== Metabolites identified in Serratia plymuthica monoculture on potato dextrose agar ==

Serratia plymuthica, a soil and rhizosphere bacterium used as a biocontrol agent against fungal plant pathogens, was grown alone on potato dextrose agar plates. Extracts were analysed by untargeted LC-MS/MS, and compounds were named by matching fragment spectra to public spectral libraries. This monoculture is the bacterial reference for an interaction study with the fungus Fusarium culmorum.

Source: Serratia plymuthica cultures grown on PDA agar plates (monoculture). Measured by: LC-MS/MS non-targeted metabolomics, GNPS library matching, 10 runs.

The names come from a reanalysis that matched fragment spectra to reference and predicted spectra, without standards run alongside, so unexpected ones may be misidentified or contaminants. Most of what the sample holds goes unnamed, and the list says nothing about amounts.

N,N'-Diacetylcadaverine — found in 3 of 10 runs
3-Hydroxy-C10-homoserine lactone — found in 2 of 10 runs

A 3-hydroxy-C10 homoserine lactone was matched. Compounds of this class are the acyl-homoserine lactone quorum-sensing signals that Gram-negative bacteria such as Serratia use to coordinate gene expression, including antifungal traits. Only a few compounds were named by library matching, so the list is far from a complete metabolite inventory.